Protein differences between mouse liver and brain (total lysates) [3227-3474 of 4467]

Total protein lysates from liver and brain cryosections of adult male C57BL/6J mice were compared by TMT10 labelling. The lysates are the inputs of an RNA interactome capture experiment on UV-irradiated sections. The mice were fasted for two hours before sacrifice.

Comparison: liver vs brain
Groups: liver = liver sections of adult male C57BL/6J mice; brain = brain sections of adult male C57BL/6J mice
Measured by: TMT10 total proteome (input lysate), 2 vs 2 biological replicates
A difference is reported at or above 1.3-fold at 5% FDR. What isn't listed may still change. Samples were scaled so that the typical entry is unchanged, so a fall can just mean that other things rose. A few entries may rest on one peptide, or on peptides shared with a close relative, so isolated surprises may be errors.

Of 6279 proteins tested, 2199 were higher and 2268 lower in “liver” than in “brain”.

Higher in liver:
Hnmt: 1.8×, 2/2 agree; Gsta4: 1.8×, 2/2 agree; Plekhf2: 1.8×, 2/2 agree; Fech: 1.8×, 2/2 agree; Psma4: 1.8×, 2/2 agree; Ythdf3: 1.8×, 2/2 agree; Myg1: 1.8×, 2/2 agree; Tns3: 1.8×, 2/2 agree; Btf3l4: 1.8×, 2/2 agree; Srrm1: 1.8×, 2/2 agree.
Psmd6: 1.8×, 2/2 agree; Knop1: 1.8×, 2/2 agree; Edem3: 1.8×, 2/2 agree; Timm23: 1.8×, 2/2 agree; Rbbp6: 1.8×, 2/2 agree; Lpp: 1.8×, 2/2 agree; Esrp2: 1.8×, 2/2 agree; Stam2: 1.8×, 2/2 agree; Hspa13: 1.8×, 2/2 agree; Eif3i: 1.8×, 2/2 agree.
Adipoq: 1.8×, 2/2 agree; Gss: 1.8×, 2/2 agree; Igkv4-91: 1.8×, 2/2 agree; Srd5a3: 1.8×, 2/2 agree; Stau1: 1.8×, 2/2 agree; Actn4: 1.8×, 2/2 agree; C1galt1c1: 1.8×, 2/2 agree; Kank3: 1.8×, 2/2 agree; Mmrn2: 1.8×, 2/2 agree; Cr1l: 1.8×, 2/2 agree.
Atad3a: 1.8×, 2/2 agree; Snrpa: 1.8×, 2/2 agree; Psma3: 1.8×, 2/2 agree; Ddx3x: 1.8×, 2/2 agree; Mecr: 1.8×, 2/2 agree; Vwf: 1.8×, 2/2 agree; Snw1: 1.8×, 2/2 agree; Emilin1: 1.8×, 2/2 agree; Tbl3: 1.8×, 2/2 agree; Pank2: 1.8×, 2/2 agree.
Coq5: 1.8×, 2/2 agree; QNG1: 1.8×, 2/2 agree; Parva: 1.8×, 2/2 agree; Tmem41b: 1.8×, 2/2 agree; Hdac1: 1.8×, 2/2 agree; Ighg2c: 1.8×, 2/2 agree; Eva1a: 1.8×, 2/2 agree; Ptcd3: 1.8×, 2/2 agree; Tmed2: 1.8×, 2/2 agree; Xpo6: 1.8×, 2/2 agree.
Ddx46: 1.8×, 2/2 agree; Psmd11: 1.8×, 2/2 agree; Sigirr: 1.8×, 2/2 agree; Nudt14: 1.8×, 2/2 agree; Yipf5: 1.8×, 2/2 agree; Jup: 1.8×, 2/2 agree; Smpd2: 1.7×, 2/2 agree; Eif2b1: 1.7×, 2/2 agree; Nags: 1.7×, 2/2 agree; Rbfox3: 1.7×, 2/2 agree.
Bzw1: 1.7×, 2/2 agree; Luc7l3: 1.7×, 2/2 agree; Adpgk: 1.7×, 2/2 agree; Tpd52l2: 1.7×, 2/2 agree; Cnbp: 1.7×, 2/2 agree; Psmd12: 1.7×, 2/2 agree; Kars: 1.7×, 2/2 agree; Carhsp1: 1.7×, 2/2 agree; Cdc42bpg: 1.7×, 2/2 agree; Wasf2: 1.7×, 2/2 agree.
G3bp1: 1.7×, 2/2 agree; Vcl: 1.7×, 2/2 agree; Vars: 1.7×, 2/2 agree; Proliferating cell nuclear antigen (A0A140T8V5): 1.7×, 2/2 agree; Mpc2: 1.7×, 2/2 agree; Dhrs7: 1.7×, 2/2 agree; Pald1: 1.7×, 2/2 agree; Gas8: 1.7×, 2/2 agree; Tmem160: 1.7×, 2/2 agree; Ebna1bp2: 1.7×, 2/2 agree.
Gfus: 1.7×, 2/2 agree; Ggh: 1.7×, 2/2 agree; Mcm7: 1.7×, 2/2 agree; Mccc2: 1.7×, 2/2 agree; Manf: 1.7×, 2/2 agree; Thbs1: 1.7×, 2/2 agree; Acy1: 1.7×, 2/2 agree; BC017158: 1.7×, 2/2 agree; Rnf114: 1.7×, 2/2 agree; Gopc: 1.7×, 2/2 agree.
Hmgb3: 1.7×, 2/2 agree; Rtraf: 1.7×, 2/2 agree; Spryd4: 1.7×, 2/2 agree; Helb: 1.7×, 2/2 agree; Xrcc6: 1.7×, 2/2 agree; Mtatp6: 1.7×, 2/2 agree; U2surp: 1.7×, 2/2 agree; Tha1: 1.7×, 2/2 agree; Tyw1: 1.7×, 2/2 agree; Pum3: 1.7×, 2/2 agree.
Ube2h: 1.7×, 2/2 agree; Cog5: 1.7×, 2/2 agree; Txndc15: 1.7×, 2/2 agree; Gtf2e1: 1.7×, 2/2 agree; Farsb: 1.7×, 2/2 agree; Heatr3: 1.7×, 2/2 agree; Prkag1: 1.7×, 2/2 agree; Srbd1: 1.7×, 2/2 agree; Aqp1: 1.7×, 2/2 agree; Prpf3: 1.7×, 2/2 agree.
Pex13: 1.7×, 2/2 agree; H3f3a: 1.7×, 2/2 agree; Prkaa2: 1.7×, 2/2 agree; L2hgdh: 1.7×, 2/2 agree; Dcaf13: 1.7×, 2/2 agree; C1rl: 1.7×, 2/2 agree; Mtm1: 1.7×, 2/2 agree; Arf6: 1.7×, 2/2 agree; Rps27a: 1.7×, 2/2 agree; Mocs2: 1.7×, 2/2 agree.
Fbln1: 1.7×, 2/2 agree; H1-2: 1.7×, 2/2 agree; Sorbs3: 1.7×, 2/2 agree; Scap: 1.7×, 2/2 agree.

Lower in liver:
Ndufa12: 2×, 2/2 agree; Ggct: 2×, 2/2 agree; Dpp8: 2×, 2/2 agree; Pspc1: 2×, 2/2 agree; Vps52: 2×, 2/2 agree; Abhd17a: 2×, 2/2 agree; Cdc16: 2×, 2/2 agree; Ddah2: 2×, 2/2 agree; Thop1: 2×, 2/2 agree; Myo5c: 2×, 2/2 agree; Mertk: 2×, 2/2 agree; Gbp2: 2×, 2/2 agree; Ndufb1: 2×, 2/2 agree; Aldh5a1: 2×, 2/2 agree; Rmc1: 2×, 2/2 agree; Tmem143: 2×, 2/2 agree; Dnmt1: 2×, 2/2 agree; Cdc42: 2×, 2/2 agree; Phlpp1: 2×, 2/2 agree; Wasl: 2×, 2/2 agree.
Akt3: 2×, 2/2 agree; Dock4: 1.9×, 2/2 agree; Zer1: 1.9×, 2/2 agree; Snx27: 1.9×, 2/2 agree; Rac1: 1.9×, 2/2 agree; Map4k2: 1.9×, 2/2 agree; Gga1: 1.9×, 2/2 agree; Ift46: 1.9×, 2/2 agree; Dab1: 1.9×, 2/2 agree; Stk26: 1.9×, 2/2 agree; Ksr1: 1.9×, 2/2 agree; Luzp1: 1.9×, 2/2 agree; Csnk1e: 1.9×, 2/2 agree; Eipr1: 1.9×, 2/2 agree; Fam120c: 1.9×, 2/2 agree; Ezr: 1.9×, 2/2 agree; Slc20a2: 1.9×, 2/2 agree; Daam1: 1.9×, 2/2 agree; Ptprd: 1.9×, 2/2 agree; Kcnj12: 1.9×, 2/2 agree.
Dennd11: 1.9×, 2/2 agree; Hpn: 1.9×, 2/2 agree; Dgkg: 1.9×, 2/2 agree; Pdhx: 1.9×, 2/2 agree; Ywhae: 1.9×, 2/2 agree; Kcnj9: 1.9×, 2/2 agree; Adss1: 1.9×, 2/2 agree; Gna11: 1.9×, 2/2 agree; Pck2: 1.9×, 2/2 agree; Ctnnal1: 1.9×, 2/2 agree; Fbxl20: 1.9×, 2/2 agree; Fmo2: 1.9×, 2/2 agree; Anp32e: 1.9×, 2/2 agree; Cbr3: 1.9×, 2/2 agree; Ranbp1: 1.9×, 2/2 agree; Prxl2b: 1.9×, 2/2 agree; Tigd4: 1.9×, 2/2 agree; Ralgapb: 1.9×, 2/2 agree; Stag3: 1.9×, 2/2 agree; Pgam1: 1.9×, 2/2 agree.
Stx7: 1.9×, 2/2 agree; Tbc1d1: 1.9×, 2/2 agree; Ppp1ca: 1.9×, 2/2 agree; Arpc5l: 1.9×, 2/2 agree; Ppp1r16b: 1.9×, 2/2 agree; Usp7: 1.9×, 2/2 agree; Palm3: 1.9×, 2/2 agree; Fryl: 1.9×, 2/2 agree; Cops6: 1.9×, 2/2 agree; Elmod1: 1.9×, 2/2 agree; Map3k4: 1.9×, 2/2 agree; Cdc42bpa: 1.9×, 2/2 agree; Tbcb: 1.9×, 2/2 agree; Atp6v0a2: 1.9×, 2/2 agree; Prkg1: 1.9×, 2/2 agree; Nwd2: 1.9×, 2/2 agree; Nudt18: 1.9×, 2/2 agree; Pcm1: 1.9×, 2/2 agree; Tspan18: 1.9×, 2/2 agree; Cask: 1.9×, 2/2 agree.
Stk24: 1.9×, 2/2 agree; Sh3pxd2a: 1.9×, 2/2 agree; 2210016L21Rik: 1.9×, 2/2 agree; Trappc4: 1.9×, 2/2 agree; Ndufb8: 1.9×, 2/2 agree; Cops4: 1.9×, 2/2 agree; Get4: 1.9×, 2/2 agree; Dr1: 1.9×, 2/2 agree; Mical1: 1.9×, 2/2 agree; Rtn2: 1.9×, 2/2 agree; Crlf3: 1.9×, 2/2 agree; Pdgfra: 1.9×, 2/2 agree; Gucy1a1: 1.9×, 2/2 agree; Abl2: 1.9×, 2/2 agree; Tsc2: 1.9×, 2/2 agree; Cand1: 1.9×, 2/2 agree; Hip1: 1.9×, 2/2 agree; Pals2: 1.9×, 2/2 agree; Trappc10: 1.9×, 2/2 agree; Slc27a4: 1.9×, 2/2 agree.
Tpd52: 1.9×, 2/2 agree; Maoa: 1.9×, 2/2 agree; Lsm14b: 1.9×, 2/2 agree; Rnf11: 1.9×, 2/2 agree; Nacc1: 1.9×, 2/2 agree; Pars2: 1.9×, 2/2 agree; Slc44a2: 1.9×, 2/2 agree; Men1: 1.9×, 2/2 agree; Rbfox2: 1.9×, 2/2 agree; Vti1a: 1.9×, 2/2 agree; Plec: 1.9×, 2/2 agree; Dopey1: 1.9×, 2/2 agree; H1-5: 1.8×, 2/2 agree; Tbc1d13: 1.8×, 2/2 agree; Coil: 1.8×, 2/2 agree; Cap1: 1.8×, 2/2 agree; Rabggtb: 1.8×, 2/2 agree; Rab11fip3: 1.8×, 2/2 agree; Gpi: 1.8×, 2/2 agree; Sugt1: 1.8×, 2/2 agree.
Hnrnpa0: 1.8×, 2/2 agree; Nt5m: 1.8×, 2/2 agree; Agap3: 1.8×, 2/2 agree; Khdrbs1: 1.8×, 2/2 agree.